**Abca2 (ATP-binding cassette sub-family A member 2) in Mus musculus**

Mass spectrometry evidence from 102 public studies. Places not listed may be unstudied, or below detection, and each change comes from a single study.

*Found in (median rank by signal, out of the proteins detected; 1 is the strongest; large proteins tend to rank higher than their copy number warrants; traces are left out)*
  thalamus [rank 1900 of 8800 (1 study)]
  hepatocytes [rank 1800 of 7100 (2 studies, 1000 to 2600)]
  forebrain [rank 1900 of 7600 (1 study)]
  cerebrospinal fluid [rank 1000 of 2100 (2 studies, 770 to 1200)]
  mini-oocytes [rank 2200 of 6000 (1 study)]
  sperm [rank 2000 of 4200 (1 study)]
  MIN6 cells [rank 3000 of 8300 (1 study)]
  pancreatic islets [rank 3000 of 8500 (2 studies, 2700 to 3300)]
  forebrain excitatory neurons [rank 2300 of 4700 (1 study)]
  podocytes [rank 2500 of 5500 (2 studies, 2200 to 2900)]
  glomeruli [rank 3500 of 9700 (1 study)]
  brain [rank 3000 of 6700 (17 studies, middle half 2300 to 4000)]
  cerebral cortex [rank 3100 of 6600 (3 studies, 2100 to 3500)]
  spermatocytes [rank 3200 of 7000 (1 study)]
  Ba/F3 cells [rank 2700 of 4900 (1 study)]
  brain endothelial cells [rank 2900 of 5500 (3 studies, 1800 to 3900)]
  striatum [rank 3500 of 7800 (3 studies, 2100 to 5000)]
  astrocytes [rank 3400 of 6800 (2 studies, 2700 to 4000)]
  lung [rank 3800 of 8300 (2 studies, 3200 to 4300)]
  prefrontal cortex [rank 3300 of 6200 (3 studies, 3100 to 3400)]
  cerebellum [rank 3400 of 6600 (5 studies, 2000 to 4700)]
  liver [rank 3700 of 7600 (4 studies, 2100 to 5300)]
  testis [rank 4000 of 8600 (3 studies, 3700 to 5700)]
  cortical GFP-negative cells [rank 2900 of 4700 (1 study)]
  microglia [rank 3800 of 7400 (3 studies, 3700 to 4000)]
  hippocampus [rank 3300 of 5500 (11 studies, middle half 2800 to 3800)]
  frontal cortex [rank 3400 of 5400 (2 studies, 3000 to 3800)]
  kidney [rank 4700 of 11000 (1 study)]
  cortex [rank 3900 of 6700 (1 study)]
  hypothalamus [rank 3800 of 6600 (2 studies, 3600 to 4100)]
  cortical neurons [rank 4400 of 8600 (1 study)]
  dorsal root ganglion [rank 4200 of 7900 (3 studies, 1800 to 4400)]
  cortical astrocytes [rank 3900 of 6500 (1 study)]
  hippocampal neurons [rank 4300 of 8000 (1 study)]
  NSC-34 cells [rank 3900 of 6300 (1 study)]
  glomerulus [rank 4200 of 7200 (2 studies, 3200 to 5200)]
  kidney glomerulus [rank 4700 of 8800 (1 study)]
  bone marrow [rank 4000 of 6200 (1 study)]
  thoracic aorta [rank 4700 of 7900 (1 study)]
  N9 microglia [rank 4300 of 6300 (1 study)]
  retina [rank 4700 of 7300 (1 study)]
  gonadal adipose tissue [rank 4400 of 6400 (1 study)]
  T cells [rank 4900 of 7400 (1 study)]
  CD8+ T cells [rank 4900 of 7300 (2 studies, 4700 to 5100)]
  colon [rank 5600 of 8800 (1 study)]
  spinal cord macrophages [rank 5500 of 8400 (1 study)]
  primary neurons [rank 6100 of 9200 (1 study)]

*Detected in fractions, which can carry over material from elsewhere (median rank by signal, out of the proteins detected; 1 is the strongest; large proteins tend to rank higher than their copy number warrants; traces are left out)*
  brain, membranes [rank 660 of 4300 (2 studies, 560 to 770)]
  cerebral cortex, synaptoneurosomes [rank 2500 of 8600 (1 study)]

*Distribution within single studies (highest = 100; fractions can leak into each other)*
  brain 100, kidney 49, liver 48
  tectum 100, cerebellum 89, striatum 84, hippocampus 70, down to olfactory bulb 49

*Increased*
  TLR9 ligand added vs none, in wild-type B cells stimulated with anti-IgM and anti-CD40 — splenic CD23+ B cells from mice, purified and stimulated in vitro — 1.5-fold (n=4)
  TLR9 ligand added vs none, in Rock1 knockout B cells stimulated with anti-IgM and anti-CD40 — splenic CD23+ B cells from mice, purified and stimulated in vitro — 1.6-fold (n=4)
  4 weeks vs 1 week of age — brain of C57BL/6J mice — 1.7-fold (n=9)
  GLP-1RA/tesaglitazar conjugate vs vehicle — hypothalamus of male diet-induced obese C57BL/6J mice — 1.6-fold (n=5)
  HCC recurrence vs no recurrence — distant normal liver tissue of mice with hepatocellular carcinoma — 1.7-fold (n=7)
  IgE and IL-4 vs untreated — cultured primary mouse mast cells — 1.5-fold (n=4)
  postnatal day 5 vs day 2 — oocytes isolated from mouse ovaries — 3.2-fold (n=6)

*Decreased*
  Ndufs4 knockout vs non-targeting control — allograft tumors of mouse melanoma cells grown in C57BL/6 mice — 1.7-fold (n=4)
  APP NL-G-F knock-in vs wild type, 12 months old — CD11b-positive microglia isolated from cerebrum of mice — 1.9-fold (n=3)
  Pkp2 conditional knockout vs control — right ventricle of mice — 1.7-fold (n=5)
  14-week-old vs 4-week-old females — sciatic nerve of C57BL/6J mice — 1.5-fold (n=3)
  early pachytene vs zygotene spermatocytes — sorted male germ cells from mouse testis — 2.3-fold (n=3)

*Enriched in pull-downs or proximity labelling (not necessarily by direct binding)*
  PSD-targeted TurboID vs no TurboID — streptavidin pull-downs from somatosensory cortex of Sim1-Cre mice (layer 5 PT neurons) — quantified only in Sim1 PSD (n=2)
  Anxa1-Cre APEX2 pull-down vs Cre-negative control, Lrrk2 G2019S vehicle — streptavidin pull-downs of APEX2-biotinylated proteins from the striatum of adult mice with Anxa1-Cre-targeted dopamine axons — quantified only in G2019S vehicle (n=3)

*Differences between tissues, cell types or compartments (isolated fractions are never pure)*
  GFP-positive interneurons vs GFP-negative cells, both sham — Mus musculus — 1.8-fold higher (n=6)
  kidney vs brain — Mus musculus — 2.1-fold lower (n=2)
  liver vs brain — Mus musculus — 2.1-fold lower (n=2)
  podocytes vs endothelial cells — Mus musculus — quantified only in podocyte (n=5)

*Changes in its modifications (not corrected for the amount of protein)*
  S1327 and/or S1331 phosphorylation (P41234): chronic insulin vs untreated, both insulin-stimulated — mouse 3T3-L1 adipocytes differentiated in culture — 1.6-fold lower (n=4)
  S1327 and/or S1331 phosphorylation (P41234): dexamethasone vs untreated, both insulin-stimulated — mouse 3T3-L1 adipocytes differentiated in culture — 2.4-fold lower (n=4)
  S1327 and/or S1331 phosphorylation (P41234): TNF vs untreated, both insulin-stimulated — mouse 3T3-L1 adipocytes differentiated in culture — 1.6-fold lower (n=4)
  S1327 and/or S1331 phosphorylation (P41234): dexamethasone vs untreated, both unstimulated — mouse 3T3-L1 adipocytes differentiated in culture — 2.5-fold lower (n=4)
  S1327 and/or S1331 phosphorylation (P41234): TNF vs untreated, both unstimulated — mouse 3T3-L1 adipocytes differentiated in culture — 2.2-fold lower (n=4)
  T2411 phosphorylation (P41234): chronic insulin vs untreated, both insulin-stimulated — mouse 3T3-L1 adipocytes differentiated in culture — 1.6-fold lower (n=4)
  T2411 phosphorylation (P41234): TNF vs untreated, both insulin-stimulated — mouse 3T3-L1 adipocytes differentiated in culture — 1.6-fold lower (n=4)
  T2411 phosphorylation (P41234): dexamethasone vs untreated, both unstimulated — mouse 3T3-L1 adipocytes differentiated in culture — 1.9-fold lower (n=4)
  T2411 and/or S2418 phosphorylation (P41234): Ybx1 shRNA knockdown vs non-targeting shRNA — mouse Ba/F3 pro-B cells expressing JAK2 V617F — 1.7-fold lower (n=4)